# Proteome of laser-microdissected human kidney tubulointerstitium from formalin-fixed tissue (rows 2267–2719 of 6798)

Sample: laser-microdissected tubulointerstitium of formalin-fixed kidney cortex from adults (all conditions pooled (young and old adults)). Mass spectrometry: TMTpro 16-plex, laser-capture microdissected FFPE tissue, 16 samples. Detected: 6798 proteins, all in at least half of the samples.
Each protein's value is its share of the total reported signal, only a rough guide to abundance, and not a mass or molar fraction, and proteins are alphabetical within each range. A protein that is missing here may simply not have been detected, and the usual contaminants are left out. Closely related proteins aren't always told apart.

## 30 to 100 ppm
Gene,Description
ABCB7,"Iron-sulfur clusters transporter ABCB7, mitochondrial"
ABHD6,Monoacylglycerol lipase ABHD6
ACAP2,"Arf-GAP with coiled-coil, ANK repeat and PH domain-containing protein 2"
ACBD3,Golgi resident protein GCP60
ACBD5,Acyl-CoA-binding domain-containing protein 5
ACP6,Lysophosphatidic acid phosphatase type 6
ACSL3,Fatty acid CoA ligase Acsl3
ACSS2,"Acetyl-coenzyme A synthetase, cytoplasmic"
ACTR10,Actin-related protein 10
ADH1C,Alcohol dehydrogenase 1C
AFMID,Kynurenine formamidase
AGFG1,Arf-GAP domain and FG repeat-containing protein 1
AIF1,Allograft inflammatory factor 1
ALCAM,CD166 antigen
ALG2,"Alpha-1,3/1,6-mannosyltransferase ALG2"
AMDHD1,Probable imidazolonepropionase
ANKHD1,Ankyrin repeat and KH domain-containing protein 1
ANKS4B,Ankyrin repeat and SAM domain-containing protein 4B
ANP32B,Acidic leucine-rich nuclear phosphoprotein 32 family member B
APCS,Serum amyloid P-component
APOO,MICOS complex subunit MIC26
APP,Amyloid-beta precursor protein
APPL2,DCC-interacting protein 13-beta
ARF5,ADP-ribosylation factor 5
ARFGAP3,ADP-ribosylation factor GTPase-activating protein 3
ARHGAP17,Rho GTPase-activating protein 17
ARHGEF16,Rho guanine nucleotide exchange factor 16
ARMC10,Armadillo repeat-containing protein 10
ARPC1B,Actin-related protein 2/3 complex subunit 1B
ARPC5,Actin-related protein 2/3 complex subunit 5
ARRB1,Beta-arrestin-1
ARSF,Arylsulfatase F
ARSL,Arylsulfatase L
ATL2,Atlastin-2
ATP11A,Phospholipid-transporting ATPase IH
ATP5F1D,"ATP synthase F(1) complex subunit delta, mitochondrial"
ATPAF2,ATP synthase mitochondrial F1 complex assembly factor 2
ATXN2L,Ataxin-2-like protein
BCLAF1,Bcl-2-associated transcription factor 1
BLMH,Bleomycin hydrolase
BRCC3,Lys-63-specific deubiquitinase BRCC36
BTD,Biotinidase
BTF3,Transcription factor BTF3
BZW1,eIF5-mimic protein 2
BZW2,eIF5-mimic protein 1
C4A,Complement C4-A
CADM1,Cell adhesion molecule 1
CAMK2G,Calcium/calmodulin-dependent protein kinase type II subunit gamma
CAP2,Adenylyl cyclase-associated protein 2
CBR3,Carbonyl reductase [NADPH] 3
CC2D1A,Coiled-coil and C2 domain-containing protein 1A
CCDC50,Coiled-coil domain-containing protein 50
CD55,Complement decay-accelerating factor
CD5L,CD5 antigen-like
CD81,CD81 antigen
CD9,CD9 antigen
CDC42BPA,Serine/threonine-protein kinase MRCK alpha
CDK11B/CDK11A,Cyclin-dependent kinase 11B
CDKN2AIP,CDKN2A-interacting protein
CELSR1,Cadherin EGF LAG seven-pass G-type receptor 1
CES1,Liver carboxylesterase 1
CFD,Complement factor D
CFHR1,Complement factor H-related protein 1
CHAMP1,Chromosome alignment-maintaining phosphoprotein 1
CHERP,Calcium homeostasis endoplasmic reticulum protein
CHKB,Choline/ethanolamine kinase
CHMP2A,Charged multivesicular body protein 2a
CHMP5,Charged multivesicular body protein 5
CIAPIN1,Anamorsin
CKMT1A,"Creatine kinase U-type, mitochondrial"
CLTB,Clathrin light chain B
COBL,Protein cordon-bleu
COL4A4,Collagen alpha-4(IV) chain
COMMD9,COMM domain-containing protein 9
COX6A1,"Cytochrome c oxidase subunit 6A1, mitochondrial"
CPN2,Carboxypeptidase N subunit 2
CPNE1,Copine-1
CPSF7,Cleavage and polyadenylation specificity factor subunit 7
CROT,Peroxisomal carnitine O-octanoyltransferase
CSK,Tyrosine-protein kinase CSK
CSPG4,Chondroitin sulfate proteoglycan 4
CSTF3,Cleavage stimulation factor subunit 3
CUX1,Protein CASP
CYP17A1,"Steroid 17-alpha-hydroxylase/17,20 lyase"
CYP4F2,Cytochrome P450 4F2
CZIB,CXXC motif containing zinc binding protein
DAO,D-amino-acid oxidase
DAZAP1,DAZ-associated protein 1
DDX27,Probable ATP-dependent RNA helicase DDX27
DENND10/DENND10P1,DENN domain-containing protein 10
DHRS11,Dehydrogenase/reductase SDR family member 11
DIABLO,Diablo IAP-binding mitochondrial protein
DKC1,H/ACA ribonucleoprotein complex subunit DKC1
DMD,Dystrophin
DNAJB11,DnaJ homolog subfamily B member 11
DRG2,Developmentally-regulated GTP-binding protein 2
DUT,"Deoxyuridine 5'-triphosphate nucleotidohydrolase, mitochondrial"
EDF1,Endothelial differentiation-related factor 1
EEFSEC,Selenocysteine-specific elongation factor
EFR3A,Protein EFR3 homolog A
EIF2A,Eukaryotic translation initiation factor 2A
EIF2B1,Translation initiation factor eIF2B subunit alpha
EIF2B3,Translation initiation factor eIF2B subunit gamma
EIF2B4,Translation initiation factor eIF2B subunit delta
EIF4E,Eukaryotic translation initiation factor 4E
ENG,Endoglin
ENO2,Gamma-enolase
ERBB2,Receptor tyrosine-protein kinase erbB-2
ERGIC1,Endoplasmic reticulum-Golgi intermediate compartment protein 1
ERLIN1,Erlin-1
ESPN,Espin
EWSR1,RNA-binding protein EWS
EXOC1,Exocyst complex component 1
EXOC5,Exocyst complex component 5
EXOC7,Exocyst complex component 7
F11R,Junctional adhesion molecule A
FAM107B,Protein FAM107B
FAM3C,Protein FAM3C
FARS2,"Phenylalanine--tRNA ligase, mitochondrial"
FASTKD5,"FAST kinase domain-containing protein 5, mitochondrial"
FBXO21,F-box only protein 21
FCHO2,F-BAR domain only protein 2
FERMT3,Fermitin family homolog 3
FGD4,"FYVE, RhoGEF and PH domain-containing protein 4"
FMO4,Dimethylaniline monooxygenase [N-oxide-forming] 4
FNBP1L,Formin-binding protein 1-like
FNTA,Protein farnesyltransferase/geranylgeranyltransferase type-1 subunit alpha
FOXRED1,FAD-dependent oxidoreductase domain-containing protein 1
FTO,Alpha-ketoglutarate-dependent dioxygenase FTO
FUCA1,Tissue alpha-L-fucosidase
FUCA2,Plasma alpha-L-fucosidase
GALNS,N-acetylgalactosamine-6-sulfatase
GALNT11,Polypeptide N-acetylgalactosaminyltransferase 11
GALNT2,Polypeptide N-acetylgalactosaminyltransferase 2
GBA3,Cytosolic beta-glucosidase
GBP1,Guanylate-binding protein 1
GGA1,ADP-ribosylation factor-binding protein GGA1
GIPC1,PDZ domain-containing protein GIPC1
GLA,Alpha-galactosidase A
GLYCTK,Glycerate kinase
GNAI3,Guanine nucleotide-binding protein G(i) subunit alpha-3
GNAQ,Guanine nucleotide-binding protein G(q) subunit alpha
GOLIM4,Golgi integral membrane protein 4
GOLM1,Golgi membrane protein 1
GORASP2,Golgi reassembly-stacking protein 2
GTPBP4,GTP-binding protein 4
GUK1,Guanylate kinase
GYS1,"Glycogen [starch] synthase, muscle"
H1-10,Histone H1.10
HACD3,Very-long-chain (3R)-3-hydroxyacyl-CoA dehydratase 3
HARS2,"Histidine--tRNA ligase, mitochondrial"
HBS1L,HBS1-like protein
HDDC2,5'-deoxynucleotidase HDDC2
HERC4,Probable E3 ubiquitin-protein ligase HERC4
HLA-B,"HLA class I histocompatibility antigen, B alpha chain"
HMGN5,High mobility group nucleosome-binding domain-containing protein 5
HNRNPAB,Heterogeneous nuclear ribonucleoprotein A/B
HOOK2,Protein Hook homolog 2
HOOK3,Protein Hook homolog 3
HSPB6,Heat shock protein beta-6
HTATIP2,Protein HTATIP2
HTATSF1,17S U2 SnRNP complex component HTATSF1
HYI,Putative hydroxypyruvate isomerase
IDH3G,"Isocitrate dehydrogenase [NAD] subunit gamma, mitochondrial"
IDNK,Probable gluconokinase
IFI16,Gamma-interferon-inducible protein 16
IGFBP7,Insulin-like growth factor-binding protein 7
IGHV1-69,Immunoglobulin heavy variable 1-69
IGKV3-20,Immunoglobulin kappa variable 3-20
IK,Protein Red
IMPA1,Inositol monophosphatase 1
IPO4,Importin-4
IRGQ,Immunity-related GTPase family Q protein
ITGA3,Integrin alpha-3
ITIH3,Inter-alpha-trypsin inhibitor heavy chain H3
ITM2B,Integral membrane protein 2B
ITPA,Inosine triphosphate pyrophosphatase
JCHAIN,Immunoglobulin J chain
KANK3,KN motif and ankyrin repeat domain-containing protein 3
KIF21A,Kinesin-like protein KIF21A
KLHDC7A,Kelch domain-containing protein 7A
KPNA1,Importin subunit alpha-5
KYAT3,Kynurenine--oxoglutarate transaminase 3
L1CAM,Neural cell adhesion molecule L1
LAMTOR1,Ragulator complex protein LAMTOR1
LARP7,La-related protein 7
LBP,Lipopolysaccharide-binding protein
LDB3,LIM domain-binding protein 3
LEMD2,LEM domain-containing protein 2
LIG3,DNA ligase 3
LNPK,Endoplasmic reticulum junction formation protein lunapark
LONP2,"Lon protease homolog 2, peroxisomal"
LRATD2,Protein LRATD2
LRG1,Leucine-rich alpha-2-glycoprotein
LUC7L3,Luc7-like protein 3
LYPLA1,Acyl-protein thioesterase 1
LZIC,Protein LZIC
M6PR,Cation-dependent mannose-6-phosphate receptor
MAGED2,Melanoma-associated antigen D2
MAP2K6,Dual specificity mitogen-activated protein kinase kinase 6
MAPK14,Mitogen-activated protein kinase 14
MAPK3,Mitogen-activated protein kinase 3
MAPKAPK2,MAP kinase-activated protein kinase 2
MAVS,Mitochondrial antiviral-signaling protein
MBNL1,Muscleblind-like protein 1
MBOAT7,Membrane-bound acylglycerophosphatidylinositol O-acyltransferase MBOAT7
MCEE,"Methylmalonyl-CoA epimerase, mitochondrial"
METAP1,Methionine aminopeptidase 1
MIOS,GATOR2 complex protein MIOS
MMAB,Corrinoid adenosyltransferase MMAB
MMRN2,Multimerin-2
MOCS1,Molybdenum cofactor biosynthesis protein 1
MOCS3,Adenylyltransferase and sulfurtransferase MOCS3
MOXD1,DBH-like monooxygenase protein 1
MRI1,Methylthioribose-1-phosphate isomerase
MRPL12,Large ribosomal subunit protein bL12m
MRPL15,Large ribosomal subunit protein uL15m
MRPL19,Large ribosomal subunit protein bL19m
MRPL24,Large ribosomal subunit protein uL24m
MRPL28,Large ribosomal subunit protein bL28m
MRPL3,Large ribosomal subunit protein uL3m
MRPL38,Large ribosomal subunit protein mL38
MRPL4,Large ribosomal subunit protein uL4m
MRPL41,Large ribosomal subunit protein mL41
MRPL46,Large ribosomal subunit protein mL46
MRPL47,Large ribosomal subunit protein uL29m
MRPS10,Small ribosomal subunit protein uS10m
MRPS23,Small ribosomal subunit protein mS23
MRPS25,Small ribosomal subunit protein mS25
MRPS35,Small ribosomal subunit protein mS35
MRRF,"Ribosome-recycling factor, mitochondrial"
MSH2,DNA mismatch repair protein Msh2
MSI2,RNA-binding protein Musashi homolog 2
MT-CO1,Cytochrome c oxidase subunit 1
MT-ND1,NADH-ubiquinone oxidoreductase chain 1
MT-ND2/TXK,NADH-ubiquinone oxidoreductase chain 2
MT-ND5,NADH-ubiquinone oxidoreductase chain 5
MTM1,Myotubularin
MTMR12,Myotubularin-related protein 12
MTNAP1,Mitochondrial nucleoid-associated protein 1
MUC1,Mucin-1
MVK,Mevalonate kinase
MYBBP1A,Myb-binding protein 1A
MYO1E,Unconventional myosin-Ie
NACA,"Nascent polypeptide-associated complex subunit alpha, muscle-specific form"
NAE1,NEDD8-activating enzyme E1 regulatory subunit
NAPG,Gamma-soluble NSF attachment protein
NARS2,Asparaginyl-tRNA synthetase
NASP,Nuclear autoantigenic sperm protein
NCK1,SH2/SH3 adapter protein NCK1
NCK2,Cytoplasmic protein NCK2
NDUFA2,NADH dehydrogenase [ubiquinone] 1 alpha subcomplex subunit 2
NDUFAF2,NADH dehydrogenase [ubiquinone] 1 alpha subcomplex assembly factor 2
NDUFAF4,NADH dehydrogenase [ubiquinone] 1 alpha subcomplex assembly factor 4
NDUFAF7,"Protein arginine methyltransferase NDUFAF7, mitochondrial"
NDUFB3,NADH dehydrogenase [ubiquinone] 1 beta subcomplex subunit 3
NEDD8,Ubiquitin-like protein NEDD8
NEK7,Serine/threonine-protein kinase Nek7
NEMF,Ribosome quality control complex subunit NEMF
NENF,Neudesin
NFASC,Neurofascin
NFU1,"NFU1 iron-sulfur cluster scaffold homolog, mitochondrial"
NIBAN1,Protein Niban 1
NLRX1,NLR family member X1
NME1,Nucleoside diphosphate kinase A
NRAS,GTPase NRas
NSDHL,"Sterol-4-alpha-carboxylate 3-dehydrogenase, decarboxylating"
NT5C2,Cytosolic purine 5'-nucleotidase
NT5C3A,Cytosolic 5'-nucleotidase 3A
NUDT12,NAD-capped RNA hydrolase NUDT12
NUDT21,Cleavage and polyadenylation specificity factor subunit 5
NUDT6,Nucleoside diphosphate-linked moiety X motif 6
NUDT9,"ADP-ribose pyrophosphatase, mitochondrial"
NUP133,Nuclear pore complex protein Nup133
NUP160,Nuclear pore complex protein Nup160
NUP98,Nuclear pore complex protein Nup98-Nup96
OCLN,Occludin
ODR4,Protein odr-4 homolog
OGA,Protein O-GlcNAcase
OSTF1,Osteoclast-stimulating factor 1
OXR1,Oxidation resistance protein 1
P4HA1,Prolyl 4-hydroxylase subunit alpha-1
PACS1,Phosphofurin acidic cluster sorting protein 1
PACSIN3,Protein kinase C and casein kinase substrate in neurons protein 3
PADI2,Protein-arginine deiminase type-2
PAFAH1B2,Platelet-activating factor acetylhydrolase IB subunit alpha2
PAWR,PRKC apoptosis WT1 regulator protein
PCM1,Pericentriolar material 1 protein
PCNP,PEST proteolytic signal-containing nuclear protein
PDCD10,Programmed cell death protein 10
PDE4DIP,Myomegalin
PDLIM4,PDZ and LIM domain protein 4
PDP1,"[Pyruvate dehydrogenase [acetyl-transferring]]-phosphatase 1, mitochondrial"
PDZK1IP1,PDZK1-interacting protein 1
PEX6,Peroxisomal ATPase PEX6
PGLYRP2,N-acetylmuramoyl-L-alanine amidase
PGP,Glycerol-3-phosphate phosphatase
PHF5A,PHD finger-like domain-containing protein 5A
PIK3C2A,Phosphatidylinositol 4-phosphate 3-kinase C2 domain-containing subunit alpha
PIK3R1,Phosphatidylinositol 3-kinase regulatory subunit alpha
PITPNB,Phosphatidylinositol transfer protein beta isoform
PLCB3,"1-phosphatidylinositol 4,5-bisphosphate phosphodiesterase beta-3"
PLEKHG3,Pleckstrin homology domain-containing family G member 3
PLXNB1,Plexin-B1
PMM2,Phosphomannomutase 2
PODXL,Podocalyxin
PPM1B,Protein phosphatase 1B
PPM1G,Protein phosphatase 1G
PPP1CB,Serine/threonine-protein phosphatase PP1-beta catalytic subunit
PPP1R12C,Protein phosphatase 1 regulatory subunit 12C
PPP1R2/PPP1R2B,Protein phosphatase inhibitor 2
PRCP,Lysosomal Pro-X carboxypeptidase
PRKACB,cAMP-dependent protein kinase catalytic subunit beta
PRKAR2B,cAMP-dependent protein kinase type II-beta regulatory subunit
PRKCD,Protein kinase C delta type
PRKRA,Interferon-inducible double-stranded RNA-dependent protein kinase activator A
PRORP,Mitochondrial ribonuclease P catalytic subunit
PROS1,Vitamin K-dependent protein S
PRPF3,U4/U6 small nuclear ribonucleoprotein Prp3
PRPSAP2,Phosphoribosyl pyrophosphate synthase-associated protein 2
PRRC1,Protein PRRC1
PRRC2A,Protein PRRC2A
PRRC2C,Protein PRRC2C
PSMB2,Proteasome subunit beta type-2
PSMB4,Proteasome subunit beta type-4
PSMD14,26S proteasome non-ATPase regulatory subunit 14
PSMD9,26S proteasome non-ATPase regulatory subunit 9
PTGR3,Prostaglandin reductase 3
PTMS,Parathymosin
PTPN1,Tyrosine-protein phosphatase non-receptor type 1
PTPN6,Tyrosine-protein phosphatase non-receptor type 6
PTPRA,Receptor-type tyrosine-protein phosphatase alpha
PTPRG,Receptor-type tyrosine-protein phosphatase gamma
PTPRM,Receptor-type tyrosine-protein phosphatase mu
PUS1,Pseudouridylate synthase 1 homolog
QRSL1,"Glutamyl-tRNA(Gln) amidotransferase subunit A, mitochondrial"
RAB13,Ras-related protein Rab-13
RAB22A,Ras-related protein Rab-22A
RAB24,Ras-related protein Rab-24
RAB3GAP1,Rab3 GTPase-activating protein catalytic subunit
RAB5A,Ras-related protein Rab-5A
RAB5B,Ras-related protein Rab-5B
RAD21,Double-strand-break repair protein rad21 homolog
RAD23A,UV excision repair protein RAD23 homolog A
RAP1GAP,Rap1 GTPase-activating protein 1
RAVER1,Ribonucleoprotein PTB-binding 1
RBKS,Ribokinase
RBM12B,RNA-binding protein 12B
RBP1,Retinol-binding protein 1
RBP5,Retinol-binding protein 5
RDH13,Retinol dehydrogenase 13
RELCH,RAB11-binding protein RELCH
RFTN1,Raftlin
RHOT1,Mitochondrial Rho GTPase 1
RMDN1,Regulator of microtubule dynamics protein 1
RNF20,E3 ubiquitin-protein ligase BRE1A
RNMT,mRNA cap guanine-N(7) methyltransferase
RP2,Protein XRP2
RPL22,Large ribosomal subunit protein eL22
RPL27,Large ribosomal subunit protein eL27
RPL32,Large ribosomal subunit protein eL32
RPRD1B,Regulation of nuclear pre-mRNA domain-containing protein 1B
RPS14,Small ribosomal subunit protein uS11
RPS20,Small ribosomal subunit protein uS10
RPS26/RPS26P11,Small ribosomal subunit protein eS26
RRP12,RRP12-like protein
RSL1D1,Ribosomal L1 domain-containing protein 1
S100A10,Protein S100-A10
S100A8,Protein S100-A8
SBF2,Myotubularin-related protein 13
SBSPON,Somatomedin-B and thrombospondin type-1 domain-containing protein
SCYL2,SCY1-like protein 2
SDC4,Syndecan-4
SEC24A,Protein transport protein Sec24A
SEPHS2,"Selenide, water dikinase 2"
SERPINE2,Glia-derived nexin
SFXN3,Sideroflexin-3
SH3BGRL3,SH3 domain-binding glutamic acid-rich-like protein 3
SH3GL1,Endophilin-A2
SH3KBP1,SH3 domain-containing kinase-binding protein 1
SLC12A6,Solute carrier family 12 member 6
SLC12A7,Solute carrier family 12 member 7
SLC2A5,"Solute carrier family 2, facilitated glucose transporter member 5"
SLC30A9,"Proton-coupled zinc antiporter SLC30A9, mitochondrial"
SLTM,SAFB-like transcription modulator
SNCG,Gamma-synuclein
SNRNP40,U5 small nuclear ribonucleoprotein 40 kDa protein
SNRPD1,Small nuclear ribonucleoprotein Sm D1
SNRPD2,Small nuclear ribonucleoprotein Sm D2
SNW1,SNW domain-containing protein 1
SORT1,Sortilin
SRP9,Signal recognition particle 9 kDa protein
SRRM1,Serine/arginine repetitive matrix protein 1
SRSF10,Serine/arginine-rich splicing factor 10
SRSF3,Serine/arginine-rich splicing factor 3
SRSF6,Serine/arginine-rich splicing factor 6
STAMBP,STAM-binding protein
STAT6,Signal transducer and activator of transcription 6
STK24,Serine/threonine-protein kinase 24
STMN1,Stathmin
STX12,Syntaxin-12
STX3,Syntaxin-3
STX4,Syntaxin-4
SUGP2,SURP and G-patch domain-containing protein 2
SUPT6H,Transcription elongation factor SPT6
SYNJ2BP,Synaptojanin-2-binding protein
TATDN1,Deoxyribonuclease TATDN1
TBC1D10A,TBC1 domain family member 10A
TBCB,Tubulin-folding cofactor B
TCEA1,Transcription elongation factor A protein 1
THOP1,Thimet oligopeptidase
THYN1,Thymocyte nuclear protein 1
TIMM21,Mitochondrial import inner membrane translocase subunit Tim21
TM9SF4,Transmembrane 9 superfamily member 4
TMEM63A,Mechanosensitive cation channel TMEM63A
TMX1,Thioredoxin-related transmembrane protein 1
TOLLIP,Toll-interacting protein
TOM1L2,TOM1-like protein 2
TOMM40,Mitochondrial import receptor subunit TOM40 homolog
TPM2,Tropomyosin beta chain
TPPP3,Tubulin polymerization-promoting protein family member 3
TRA2B,Transformer-2 protein homolog beta
TRIM2,Tripartite motif-containing protein 2
TTC39B,Tetratricopeptide repeat protein 39B
TTC7B,Tetratricopeptide repeat protein 7B
TUBB6,Tubulin beta-6 chain
TUBG1/TUBG2,Tubulin gamma-1 chain
TUBGCP3,Gamma-tubulin complex component 3
TWF1,Twinfilin-1
U2SURP,U2 snRNP-associated SURP motif-containing protein
UBE3C,Ubiquitin-protein ligase E3C
UBL4A,Ubiquitin-like protein 4A
UCHL3,Ubiquitin carboxyl-terminal hydrolase isozyme L3
UCHL5,Ubiquitin carboxyl-terminal hydrolase isozyme L5
UNC13B,Protein unc-13 homolog B
USP15,Ubiquitin carboxyl-terminal hydrolase 15
VASP,Vasodilator-stimulated phosphoprotein
VAV2,Guanine nucleotide exchange factor VAV2
VCPIP1,Deubiquitinating protein VCPIP1
VPS18,Vacuolar protein sorting-associated protein 18 homolog
VPS29,Vacuolar protein sorting-associated protein 29
VPS4B,Vacuolar protein sorting-associated protein 4B
VPS52,Vacuolar protein sorting-associated protein 52 homolog
VPS53,Vacuolar protein sorting-associated protein 53 homolog
VWA5A,von Willebrand factor A domain-containing protein 5A
WASF2,Actin-binding protein WASF2
WASH3P/WASH2P/WASHC1,Putative WAS protein family homolog 3
WASHC3,WASH complex subunit 3
WASL,Actin nucleation-promoting factor WASL
WDR44,WD repeat-containing protein 44
YES1,Tyrosine-protein kinase Yes
ZC3H18,Zinc finger CCCH domain-containing protein 18
ZFR,Zinc finger RNA-binding protein